== Mouse epiblast-like stem cells after 72 h conversion versus 2i/LIF embryonic stem cells (rows 1–377 of 1131) ==

Naïve mouse E14Tg2a embryonic stem cells grown in 2i/LIF were switched for 72 h to a serum-free medium containing Activin A and bFGF on fibronectin. This converts them into primed epiblast-like cells, which resemble the post-implantation epiblast. These cells were compared with cells kept in 2i/LIF.

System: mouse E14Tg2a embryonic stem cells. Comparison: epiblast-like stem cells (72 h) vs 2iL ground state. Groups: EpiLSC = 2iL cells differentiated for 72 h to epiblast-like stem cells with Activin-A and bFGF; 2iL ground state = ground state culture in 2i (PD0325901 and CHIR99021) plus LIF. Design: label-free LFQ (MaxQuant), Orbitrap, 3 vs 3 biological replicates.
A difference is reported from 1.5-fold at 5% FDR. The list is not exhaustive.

Of 4455 proteins tested, 501 were higher and 630 lower in “EpiLSC” than in “2iL ground state”.

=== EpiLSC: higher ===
Gene,Fold
Dnmt3a,290x
Dnmt3b,110x
Dnmt3l,57x
Lrp2,34x
Peg10,28x
Cgn,25x
Emb,20x
Lefty2,17x
Basp1,15x
Bcar1,13x
Dusp9,13x
Crmp1,12x
S100a6,11x
Ina,10x
Lin28a,8.9x
Piezo1,6.7x
Gng2,6.7x
Pdlim7,6.5x
Gstt2,5.9x
Epcam,5.9x
Eno3,5.8x
Ca2,5.8x
Eras,5.6x
Znrd2,5.4x
Slc16a3,5.4x
Pkp2,5x
Palm3,4.8x
Nudt5,4.8x
Peg3,4.8x
Pnp,4.5x
Folr1,4.3x
Dhdh,4.3x
Zcchc3,4.1x
Cemip2,4x
Utf1,3.9x
Pphln1,3.8x
Capg,3.7x
Klhl13,3.7x
Adk,3.7x
Nt5dc2,3.6x
Soat1,3.6x
Atp1b3,3.5x
Crip2,3.5x
Podxl,3.4x
Tax1bp1,3.3x
Anxa2,3.3x
Pycr3,3.3x
Grb7,3.2x
Fabp5,3.2x
Syf2,3.1x
Cetn2,3x
Znf512,3x
Pdk1,3x
Eppk1,3x
Pycr2,2.9x
Uhrf1,2.9x
Abcg2,2.9x
Mthfd2,2.9x
S100a10,2.9x
Ada,2.9x
Hjurp,2.9x
Nudt9,2.9x
Noct,2.9x
Epha2,2.8x
Dppa3,2.8x
Calcoco1,2.8x
Eef1akmt1,2.7x
Ufsp2,2.6x
Ifrd1,2.6x
Rhpn2,2.6x
Med14,2.6x
Hspa1b/Hspa1a,2.6x
Trim27,2.6x
Map1a,2.6x
Hnrnph3,2.5x
Bend3,2.5x
Ppp1r1a,2.5x
Isyna1,2.5x
Tmem254,2.5x
Tipin,2.5x
Atad1,2.5x
Zic3/Zic1/Zic5/…,2.4x
Dusp3,2.4x
Znf462,2.4x
Plec,2.4x
Jade3,2.4x
Snap47,2.4x
Obscn,2.4x
Znf326,2.4x
Ahdc1,2.4x
Txnip,2.4x
Uchl1,2.4x
Actbl2,2.3x
Slc7a3,2.3x

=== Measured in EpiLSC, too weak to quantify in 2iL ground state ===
Gene,Replicates detected
Flnc,3/3
Enpp3,3/3
Sptbn2,3/3
Arhgdib,3/3
Rps6ka6,3/3
Otud6b,3/3
Esrp1,3/3
Anxa3,3/3
Yju2,3/3
Lamtor3,3/3
Ca4,3/3
Emc7,3/3
Col18a1,3/3
Enox1,3/3
Fam32a,3/3
Pcbp4,3/3
Gja1,3/3
H2bc26/H2bu2/H2bc21,3/3
Usp26,3/3
Bbc3,3/3
Lama5,3/3
Pomp,3/3
Slc7a7,3/3
Dbn1,3/3
Dip2b,3/3
Psmb10,3/3
Slc39a7,3/3
Capn2,3/3
Pxn,3/3
H2bc1,3/3
Anpep,3/3
Fat1,3/3
Septin6,3/3
Zyx,3/3
Ydjc,3/3
Slc38a4,3/3
Gbp1,3/3
Nqo2,3/3
Slc38a2,3/3
Akirin2,3/3
Snapin,3/3
Skp2,3/3
Ptk2b,3/3
Rps6ka3,3/3
Acot1/Acot2/Acot4/…,3/3
Xpnpep3,3/3
Q91V76,3/3
Fkbp10,3/3
Klc2,3/3
Zscan4f/Zscan4c,3/3
Cldn6,3/3
Lrrfip1,3/3
Tp53rkb,3/3
Tbc1d10a,3/3
Gng3,3/3
Gsn,3/3
Dcaf4,3/3
Obsl1,3/3
Ubxn6,3/3
Trip6,3/3
Tagln,3/3
Erap1,3/3
Mea1,3/3
Rcn3,3/3
Def6,3/3
Plekha5,3/3
Snx8,3/3
Atp1a3,3/3
Pard6b,3/3
Clk1/Clk4,3/3
Abcb1b/Abcb1a,3/3
Dpysl3,3/3
P4ha2,3/3
Mrpl35,3/3
Ppp1r18,3/3
Pgs1,3/3
Odc1,3/3
Scrn1,3/3
Agpat4,3/3
Rarg,3/3
Arid3a,3/3
Gpr107,3/3
Syce2,3/3
Sytl2,3/3
Taf6l,3/3
Rabgef1,3/3
Rhox9,3/3
Gbp2,3/3
Tnip1,3/3
Znhit2,3/3
Trh,3/3
Mios,3/3
Fra10ac1,3/3
Arhgap19,3/3

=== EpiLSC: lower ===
Gene,Fold
Aldh1l1,130x
Bhmt,32x
Phf11,20x
Dazl,18x
Sh3gl2,17x
Zc3hav1,16x
Myof,15x
Sh3bp1,13x
Tdh,12x
Renbp,12x
Cobl,9.6x
Ptbp3,9.4x
Ptgfrn,9.2x
Smtnl2,8.6x
Glb1,8.5x
Ehhadh,8.1x
Tes,8x
Mtarc2,7.7x
Ckb,7.2x
Gss,7.1x
Ak4,7x
Cybc1,7x
Fabp3,7x
Acsf2,6.9x
Lamp2,6.9x
Decr2,5.9x
Tradd,5.9x
Nfatc2ip,5.7x
Lima1,5.3x
Ckmt1,5.2x
Me1,5x
Bdh1,4.9x
Slc2a3,4.9x
Bcat1,4.8x
Lnpep,4.7x
Dhrs1,4.7x
Macroh2a1,4.6x
Gabarapl2,4.5x
Rcn1,4.4x
5730507C01Rik,4.3x
Hk1,4.3x
Uap1l1,4.3x
Spart,4.3x
Mavs,4.1x
Gstp2,4.1x
Slc12a7,4x
Prrc1,3.9x
Echdc2,3.9x
Man2a1,3.7x
Hsd17b14,3.6x
Hexb,3.6x
Hspb8,3.6x
Mt1,3.6x
Serpinb9b,3.5x
Esrrb,3.5x
Ogfod3,3.5x
Capn1,3.5x
Oat,3.4x
Plbd2,3.3x
Sun2,3.3x
Gstm2,3.3x
Alpl,3.3x
Zfp292,3.2x
Kdm3b,3.2x
Pdpk1,3.2x
Bcl2l14,3.2x
Cpt1a,3.2x
Npc2,3.2x
Elf2,3.2x
Kat6b,3.2x
Dock1,3.1x
Actc1/Acta1,3.1x
Bag3,3.1x
Palld,3.1x
Myo6,3.1x
Pdia5,3.1x
Kdm2b,3.1x
Paxip1,3.1x
Amdhd2,3.1x
Gpx2,3.1x
Yes1,3x
Coa3,3x
Galnt2,3x
Macrod1,3x
Tet2,3x
Chmp4c,3x
Ralb,3x
Ebp,2.9x
Nagk,2.9x
Ctsb,2.9x
Ccdc43,2.9x
AU022252,2.9x
Kdm3a,2.9x
Gna13,2.9x

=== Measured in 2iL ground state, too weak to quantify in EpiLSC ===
Gene name,Replicates detected
Lcp1,3/3
Tomm5,3/3
Kit,3/3
Dmgdh,3/3
Serpinb1a,3/3
Rab11fip5,3/3
Oas1a,3/3
Speg,3/3
Sccpdh,3/3
Tdrp,3/3
Tcl1a,3/3
Gstm3,3/3
Ca13,3/3
Fkbp6,3/3
Slc31a1,3/3
Plscr1,3/3
Acss1,3/3
Lsm1,3/3
Fads1,3/3
Nanog,3/3
Mtm1,3/3
Dpp7,3/3
Scly,3/3
Pramel14,3/3
Ticrr,3/3
Nid1,3/3
Jakmip1,3/3
Mlh1,3/3
Pick1,3/3
Urm1,3/3
Keap1,3/3
Ripk3,3/3
Phaf1,3/3
Commd8,3/3
Lrch4,3/3
Cmtm7,3/3
Cnpy4,3/3
Slc27a3,3/3
Meaf6,3/3
Nt5c,3/3
Strn4,3/3
Tm9sf1,3/3
Jam2,3/3
Dclk2,3/3
Elmo2,3/3
Nefm,3/3
Commd2,3/3
Tbx3,3/3
Eci2,3/3
Naga,3/3
Caprin2,3/3
Nek3,3/3
Fkbp11,3/3
Ccdc93,3/3
Tgm2,3/3
Lrr1,3/3
Orc6,3/3
Pttg1ip,3/3
Bard1,3/3
Kifc5b,3/3
Diaph2,3/3
Hsf2bp,3/3
Csnk1e,3/3
Atp6ap2,3/3
Commd5,3/3
Erich1,3/3
Sel1l,3/3
Taf12,3/3
Comt,3/3
Cdkn2aipnl,3/3
Gys1,3/3
Mapda,3/3
Gmeb2,3/3
Bsdc1,3/3
Dennd4c,3/3
Ndufaf4,3/3
Mras,3/3
Fastkd5,3/3
Slc15a1,3/3
Tgoln2/Tgoln1,3/3
Bclaf3,3/3
Ssna1,3/3
Pars2,3/3
Etv5,3/3
Epb41l5,3/3
Slc6a8,3/3
Ncor2,3/3
Papolg,3/3
Coa5,3/3
Jak3,3/3
Fcho2,3/3
Fig4,3/3
Avl9,3/3
Stat2,3/3
Trappc6b,3/3

Dnmt3a, Dnmt3b and Dnmt3l rise most strongly, and Lefty2, a target of Activin/Nodal signalling, also increases. The naïve-associated proteins Dazl and Aldh1l1 fall sharply, and Kit and Tcl1a were not detected in the epiblast-like cells.